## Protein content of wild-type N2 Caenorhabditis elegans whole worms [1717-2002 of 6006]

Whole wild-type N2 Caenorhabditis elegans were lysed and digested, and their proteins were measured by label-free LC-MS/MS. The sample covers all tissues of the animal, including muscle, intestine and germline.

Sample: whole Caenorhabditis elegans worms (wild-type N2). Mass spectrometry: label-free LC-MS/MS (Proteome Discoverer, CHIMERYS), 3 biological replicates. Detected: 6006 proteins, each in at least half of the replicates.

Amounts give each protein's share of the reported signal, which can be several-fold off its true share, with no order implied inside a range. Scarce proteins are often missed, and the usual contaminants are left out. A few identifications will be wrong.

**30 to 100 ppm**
gene name	protein id	protein name
abtm-1	G4SRS5	ABC Transporter, Mitochondrial
agef-1	G5EFH7	SEC7 domain-containing protein
ain-1	Q17740	ALG-1 INteracting protein
akap-1	A0A2K5ATV3	Tudor domain-containing protein
aman-1	Q20829	Alpha-mannosidase
aman-2	Q2PJ74	Alpha-mannosidase
amph-1	Q21004	AMPHiphysin homolog
arx-5	Q9XWV3	Probable actin-related protein 2/3 complex subunit 3
arx-6	P58798	Probable actin-related protein 2/3 complex subunit 4
arx-7	O61861	Actin-related protein 2/3 complex subunit 5
atg-2	Q21480	Autophagy-related protein 2
B0024.11	Q17426	Putative pseudouridine synthase B0024.11
B0035.3	Q17432	Macro domain-containing protein
B0464.6	Q03564	Uncharacterized protein B0464.6
ben-1	Q18817	Tubulin beta chain
bub-1	Q21776	Mitotic checkpoint serine/threonine-protein kinase bub-1
C02D5.4	D7SFI3	Glutathione S-transferase omega
C12D12.1	H2KYQ3	IgGFc_binding domain-containing protein
C14B9.8	P34335	Probable phosphorylase b kinase regulatory subunit alpha
C17C3.1	Q9BIA9	Acyl-coenzyme A thioesterase 8
C26B9.5	Q18198	Serine protease K12H4.7
C29E4.12	Q8MNU8	Protein FMC1 homolog
C29F5.1	Q18310	START domain-containing protein
C34E7.4	G5ECE7	GM2 Activator Protein family member
C35A5.11	Q5FC61	DUF281 domain-containing protein
C35D10.6	Q18483	Aldo_ket_red domain-containing protein
C38C10.2	Q03567	Uncharacterized transporter slc-17.2
C39B5.5	C2BR91	Cystatin
C39D10.7	Q18529	Chondroitin proteoglycan 2
C39E9.8	Q18541	DUF19 domain-containing protein
C50F4.1	Q18739	CHK domain-containing protein
catp-8	P90747	Probable manganese-transporting ATPase catp-8
cav-1	Q94051	Caveolin-1
cbd-1	O45599	Chitin-binding domain protein cbd-1
cdr-4	G5EDZ7	CaDmium Responsive
CELE_D1054.8	Q18946	NAD(P)-binding protein
CELE_D1086.11	C6KRN4	Secreted protein
CELE_D2030.2	P90788	ATP-dependent Clp protease ATP-binding subunit clpX-like, mitochondrial
CELE_E04F6.9	Q19064	Periplasmic protein
CELE_F07A11.5	Q19133	Ribokinase
CELE_F08F8.7	Q95ZW2	Ribulose-phosphate 3-epimerase
CELE_F19B6.1	H2L2A8	Uridine kinase
CELE_F20D6.11	Q19655	Rieske domain-containing protein
CELE_F21C10.9	Q19661	N-acetyltransferase domain-containing protein
CELE_F28C6.8	I2HA91	TYR_PHOSPHATASE_2 domain-containing protein
CELE_F29C6.1	G5ECA2	TCTP domain-containing protein
CELE_F34D10.4	Q19994	C2H2-type domain-containing protein
CELE_F38B6.4	Q20143	Trifunctional purine biosynthetic protein adenosine-3
CELE_F46B6.5	H2L2B2	LisH domain-containing protein
CELE_F48C1.6	O01572	OCIA domain-containing protein
CELE_F49C12.7	Q20584	CHK domain-containing protein
CELE_F49E2.2	A6ZJ46	SH3 domain-containing protein
CELE_F54D10.5	Q9TZ88	Uncharacterized protein
CELE_F55B11.2	O17891	DUF19 domain-containing protein
CELE_F55H12.4	P90889	DB domain-containing protein
CELE_F56A8.3	Q95ZS5	Leucine-rich repeat domain, L domain-like
CELE_F56D3.1	Q20877	Apple domain-containing protein
CELE_F57C2.5	O62265	Adipocyte plasma membrane-associated protein
CELE_F58B4.5	Q20974	CHK domain-containing protein
CELE_H14E04.2	H2L0A6	PNP_UDP_1 domain-containing protein
CELE_K07C5.2	Q21274	Aldo_ket_red domain-containing protein
CELE_K09G1.1	Q9XVL1	MARVEL domain-containing protein
CELE_K10C3.5	O17944	Tr-type G domain-containing protein
CELE_R12E2.13	O61793	MIR domain-containing protein
CELE_R53.5	Q22020	Peroxiredoxin-like 2A
CELE_T16G1.9	Q9U367	Ankyrin_rpt-contain_dom domain-containing protein
CELE_T23G11.7	O45812	Vacuolar protein sorting-associated protein VTA1
CELE_W08F4.3	O02109	Sigma non-opioid intracellular receptor 1
CELE_W09C5.1	G5EFH0	Ribosome biogenesis protein NSA2 homolog
CELE_Y106G6H.14	Q9U2Z5	SH3 domain-containing protein
CELE_Y116A8C.27	Q9U2U3	ATP synthase mitochondrial F1 complex assembly factor 2
CELE_Y23H5B.5	Q9N477	U3 small nucleolar RNA-associated protein 15 homolog
CELE_Y38E10A.24	Q9NAI7	Complex I-B12
CELE_Y38F2AR.12	A0A9S2	Hydantoinase_B domain-containing protein
CELE_Y50D4B.1	A0A0K3ARN9	PB1 domain-containing protein
CELE_Y51H7C.7	Q9N3J4	Nuclear nucleic acid-binding protein C1D
CELE_Y54E10A.6	Q9N3F2	B3_4 domain-containing protein
CELE_Y54E10BR.4	Q9N3D3	RNA-binding protein NOB1
CELE_Y54G11A.2	Q9XW03	Coiled-coil domain-containing protein 25
CELE_Y56A3A.7	A7DTF5	Homeobox protein cut-like
CELE_Y57A10A.27	Q9U210	Armadillo repeat-containing protein 4
CELE_Y57G11B.5	O18224	DUF19 domain-containing protein
CELE_Y69A2AR.3	Q95XG6	NADH dehydrogenase [ubiquinone] flavoprotein 3, mitochondrial
CELE_Y82E9BR.16	Q9BKR9	MFS domain-containing protein
CELE_Y82E9BR.18	Q9BKR5	Nuclear export mediator factor NEMF
CELE_Y92H12A.5	W6RTG0	DUF2428 domain-containing protein
CELE_ZK688.5	A0A679L8U9	Ubiquitin-like domain-containing protein
CELE_ZK856.7	Q23642	Secreted protein
cest-10	Q18573	COesterase domain-containing protein
chd-7	O61845	Chromodomain and Helicase Domain protein
chp-1	G5EEI8	Cysteine and histidine-rich domain-containing protein 1
cid-1	Q09409	RNA uridylyltransferase
cle-1	G5EGA4	Endostatin domain-containing protein
clec-41	P90732	C-type LECtin
clec-87	Q9XVS3	C-type lectin domain-containing protein 87
clp-7	Q9N4B1	Calpain catalytic domain-containing protein
col-119	Q18799	Col_cuticle_N domain-containing protein
coq-8	Q18486	Atypical kinase coq-8, mitochondrial
cor-1	Q21624	Coronin-like protein cor-1
cpg-1	Q17802	Chondroitin proteoglycan 1
csnk-1	Q8WQ99	Casein kinase I gamma
ctf-18	Q21350	AAA domain-containing protein
ctsa-3.1	P52716	Serine carboxypeptidase ctsa-3.1
cuc-1	G5EE41	Copper chaperone
cyn-6	P52014	Peptidyl-prolyl cis-trans isomerase 6
cyp-29a2	G5EC97	CYtochrome P450 family
cyp-35a2	O02628	CYtochrome P450 family
cysl-3	O01592	Cysteine synthase 3
D2023.4	O17731	Thialysine N-epsilon-acetyltransferase
dcr-1	P34529	Endoribonuclease dcr-1
ddi-1	Q17569	Protein DDI1 homolog 1
dhp-1	Q21773	Dihydropyrimidinase 1
dhs-14	Q9N5G3	DeHydrogenases, Short chain
dhs-24	Q9U1Y6	DeHydrogenases, Short chain
dhs-30	Q65ZI3	Rhodanese domain-containing protein
dis-3	Q17632	Probable exosome complex exonuclease RRP44
dnj-20	Q8MPX3	DnaJ homolog dnj-20
duo-3	U4PBM0	Deubiquitylating with USP/UBP and OTU domains
dys-1	Q9TW65	Dystrophin-1
ebp-1	Q9GRZ1	Microtubule End Binding Protein
edc-3	Q21740	DFDF domain-containing protein
eif-2bepsilon	Q18994	eIF-2B GDP-GTP exchange factor subunit epsilon
elb-1	G5ECR7	ELongin B
elo-2	Q9XVQ9	Long chain fatty acid elongase 2
elpc-1	Q9N595	Elongator complex protein 1
eppl-1	P91408	Ethanolamine-phosphate phospho-lyase homolog 1
F10E9.5	P34399	Uncharacterized protein F10E9.5
F14E5.2	Q19459	Golgi apparatus protein 1 homolog
F33H2.3	O62220	Acidic leucine-rich nuclear phosphoprotein 32-related protein 1
F45G2.8	O62250	Mitochondrial import inner membrane translocase subunit tim-16
F52C9.3	Q10123	Uncharacterized protein F52C9.3
F54C8.7	P34445	Uncharacterized protein F54C8.7
F54D1.6	Q20762	Uncharacterized protein F54D1.6
F55F8.3	P91341	Periodic tryptophan protein 2 homolog
faah-4	Q9U217	Monoglyceride lipase faah-4
fce-1	Q9XVE5	CAAX prenyl protease 1 homolog
fem-2	P49594	Protein phosphatase fem-2
fmo-1	G5EDP6	Flavin-containing monooxygenase
fust-1	Q18265	FUS/TLS RNA binding protein homolog
gcsh-1	O62122	Glycine cleavage system H protein
glb-1	P30627	Globin-like protein
glh-2	Q966L9	ATP-dependent RNA helicase glh-2
glt-1	Q10901	Excitatory amino acid transporter
gly-7	O61397	Probable N-acetylgalactosaminyltransferase 7
gpx-5	Q93204	Glutathione peroxidase
grd-3	Q9TYW7	Ground-like domain-containing protein
gst-39	Q9NAB0	Glutathione S-Transferase
gst-6	P91252	Probable glutathione S-transferase 6
gstk-1	Q09652	Glutathione S-transferase kappa 1
hacd-1	O44608	Hydroxy-Acyl-CoA Dehydrogenase
hcf-1	G5EC23	Host cell factor homolog hcf-1
hgrs-1	Q17796	Hepatocyte growth factor-regulated tyrosine kinase substrate
hil-4	O17536	Histone H1.4
hil-5	O01833	Histone H1.5
hmg-4	P41848	FACT complex subunit SSRP1-A
hrpf-2	Q8MXR2	RRM domain-containing protein
hsf-1	G5EFT5	Heat shock transcription factor hsf-1
ile-2	Q22170	L-type lectin-like domain-containing protein
inx-13	O44887	Innexin
inx-5	Q23027	Innexin-5
K11H12.1	P91375	Putative bolA-like protein K11H12.1
lbp-7	O02323	Fatty acid-binding protein homolog 7
lcmt-1	P46554	Leucine carboxyl methyltransferase 1
lec-10	G5EBV4	Galectin
let-60	P22981	Ras protein let-60
lig-1	Q27474	DNA ligase 1
lin-41	Q9U489	Protein lin-41
lsm-3	Q9U1W8	U6 snRNA-associated Sm-like protein LSm3
lsm-4	Q19952	Probable U6 snRNA-associated Sm-like protein LSm4
lsm-7	Q23543	Sm domain-containing protein
mboa-6	O01925	Lysophospholipid acyltransferase 5
mel-46	G5ED26	ATP-dependent RNA helicase
mpdu-1	Q20157	Mannose-P-dolichol utilization defect 1 protein homolog
mpk-1	P39745	Mitogen-activated protein kinase mpk-1
mrp-7	Q9U2G5	Multidrug resistance protein mrp-7
mrpl-28	O76606	39S ribosomal protein L28, mitochondrial
mrpl-34	O02220	L51_S25_CI-B8 domain-containing protein
mrpl-4	O17005	Mitochondrial Ribosomal Protein, Large
mrpl-9	Q95X39	39S ribosomal protein L9, mitochondrial
mrps-14	P49391	Small ribosomal subunit protein uS14m
mrps-17	Q11189	Small ribosomal subunit protein uS17m
mrps-18b	Q22470	Mitochondrial Ribosomal Protein, Small
mrps-25	Q9N361	Small ribosomal subunit protein mS25
mrps-28	Q9XWP0	Mitochondrial Ribosomal Protein, Small
mrps-34	Q21601	Mitochondrial Ribosomal Protein, Small
mup-4	Q21281	Transmembrane matrix receptor MUP-4
natc-1	O17003	Protein MAK10 homolog
nath-10	O01757	RNA cytidine acetyltransferase
nck-1	Q95PX0	NCK (Non-Catalytic region of tyrosine Kinase) adaptor protein family
nduf-6	Q19724	Probable NADH dehydrogenase [ubiquinone] iron-sulfur protein 6, mitochondrial
nduo-1	P24887	NADH-ubiquinone oxidoreductase chain 1
nep-22	Q22763	NEPrilysin metallopeptidase family
nlp-26	Q9XWN4	Neuropeptide-Like Protein
noah-2	Q9XUE5	NOmpA Homolog (Drosophila nompA: no mechanoreceptor potential A)
npp-24	Q09372	Protein npp-24
npp-5	Q19131	Nuclear pore complex protein 5
nrf-5	Q93796	Nose resistant to fluoxetine protein 5
nspg-10	Q19591	Nematode Specific Peptide family
ntl-9	Q18224	CCR4-NOT transcription complex subunit 9
odr-8	Q94218	Ufm1-specific protease
otub-1	Q9XVR6	Ubiquitin thioesterase otubain-like
pbrm-1	G5EEY5	HMG box domain-containing protein
pes-7	O17772	Patterned Expression Site
pfas-1	Q19311	Probable phosphoribosylformylglycinamidine synthase
pfd-4	Q17435	Probable prefoldin subunit 4
pho-1	Q19076	Intestinal acid phosphatase
plrg-1	G5EEL2	WD_REPEATS_REGION domain-containing protein
pmp-1	Q18597	Peroxisomal Membrane Protein related
pqn-52	G4SL51	Prion-like-(Q/N-rich)-domain-bearing protein
prp-3	Q21486	Yeast PRP (Splicing factor) related
prp-9	Q22469	Matrin-type domain-containing protein
ptpn-22	Q95Y26	Tyrosine-protein phosphatase
pud-3	G5EEV5	5C820
puf-9	Q23191	PUM-HD domain-containing protein
R06F6.8	Q09417	Guanine nucleotide exchange factor subunit R06F6.8
R102.4	Q21890	Uncharacterized protein R102.4
R74.7	Q22031	Putative tRNA (cytidine(32)/guanosine(34)-2'-O)-methyltransferase
rab-18	Q8MXS1	Ras-related protein Rab-18
rae-1	Q93454	mRNA export factor rae-1
rap-1	Q18246	Ras-related protein Rap-1
rbm-26	A0A2K5ATS7	C3H1-type domain-containing protein
rde-4	G5EBF5	RNA interference promoting factor
rfp-1	P34537	E3 ubiquitin-protein ligase bre-1
rha-2	P34305	Putative ATP-dependent RNA helicase rha-2
rmd-1	P34560	Regulator of microtubule dynamics protein 1
rme-2	O44191	EGF-like domain-containing protein
rnp-2	Q21322	RNP (RRM RNA binding domain) containing
romo-1	Q93511	Reactive oxygen species modulator 1
rpb-8	Q19826	Probable DNA-directed RNA polymerases I, II, and III subunit RPABC3
rpn-10	O61742	26S proteasome non-ATPase regulatory subunit 4
rsp-4	Q09511	Probable splicing factor, arginine/serine-rich 4
sart-1	O01524	SNU (Yeast Small NUclear ribonucleoprotein associated) homolog
scm-1	G5EED5	Secretory carrier-associated membrane protein
sds-22	P45969	Protein phosphatase 1 regulatory subunit SDS22 homolog
sec-12	Q21115	WD_REPEATS_REGION domain-containing protein
sec-22	Q94241	Yeast SEC homolog
sel-1	G5EFG0	S5 DRBM domain-containing protein
set-27	Q9BL48	protein-histidine N-methyltransferase
skr-3	G5EE67	Skp1-related protein
slc-25a18.1	Q93540	SLC (SoLute Carrier) homolog
slc-25a21	O62347	SLC (SoLute Carrier) homolog
smk-1	H2KYN6	SMK-1 domain-containing protein
snr-7	Q9N4G9	Probable small nuclear ribonucleoprotein G
snx-1	Q9GYJ9	PX domain-containing protein
spr-2	Q7JMA9	Suppressor of presenilin-2
sptl-3	Q9XVI6	Serine palmitoyltransferase 3
ssl-1	Q9NEL2	Helicase ssl-1
sup-1	Q9XWU2	Protein SUP-1
sur-6	G5EDR3	Serine/threonine-protein phosphatase 2A regulatory subunit sur-6
syf-3	A9D4S6	SYF pre-mRNA splicing factor homolog
symk-1	O16929	SYMpleKin cleavage and polyadenylation factor
T16G12.1	Q22531	Putative aminopeptidase-2
T23D8.3	O02327	Protein LTV1 homolog
tim-1	G5EDN3	Protein timeless homolog
timm-23	Q9XVQ2	Translocase, Inner Mitochondrial Membrane
tmed-3	O44738	GOLD domain-containing protein
tmem-24	H2KYE1	TMEM (Human TransMEMbrane protein) homolog
tni-1	Q20334	Troponin I 1
tomm-22	O17287	Mitochondrial import receptor subunit TOM22 homolog
tost-1	Q18490	Protein tost-1
tps-1	Q7YZT6	Alpha,alpha-trehalose-phosphate synthase [UDP-forming] 1
trm-2a	Q9N5L0	tRNA (uracil(54)-C(5))-methyltransferase
ttll-12	Q09512	Tubulin--tyrosine ligase-like protein 12
ttr-24	Q9XXR4	TransThyretin-Related family domain
ttr-48	Q23378	TransThyretin-Related family domain
tufm-2	G5EDF5	Elongation factor Tu, mitochondrial
uaf-2	Q9U2U0	U2AF splicing factor
ubc-7	P34477	Probable ubiquitin-conjugating enzyme E2 7
ubr-5	G5EDT9	UBR E3 ubiquitin ligase homolog
ubxn-2	Q9N2W5	UBX domain-containing protein 2
ubxn-3	H2L056	UBX domain-containing protein 3
ubxn-6	Q8WTJ4	UBX domain-containing protein 6
ufl-1	Q17750	E3 UFM1-protein ligase 1 homolog
ugt-12	O01614	glucuronosyltransferase
ugt-23	Q93242	UDP-glucuronosyltransferase
ule-2	Q067X2	Uterine Lumin Expressed/locailized
unc-11	Q9XZI6	Phosphatidylinositol-binding clathrin assembly protein unc-11
unc-115	Q95QM5	Actin-binding lim zn-finger protein limatin involved in axon guidance
unc-18	P34815	Acetylcholine regulator unc-18
uso-1	G5EGG0	USO1 (Yeast transport protein) homolog
vem-1	Q7YZW5	Protein vem-1
vps-29	Q86D99	Vacuolar protein sorting-associated protein 29
Y45G12B.3	Q9N4Z0	L-2-hydroxyglutarate dehydrogenase, mitochondrial
ZK550.6	O62515	Probable phytanoyl-CoA dioxygenase
ZK795.3	O62518	Brix domain-containing protein ZK795.3
znf-598	Q18782	RING-type E3 ubiquitin transferase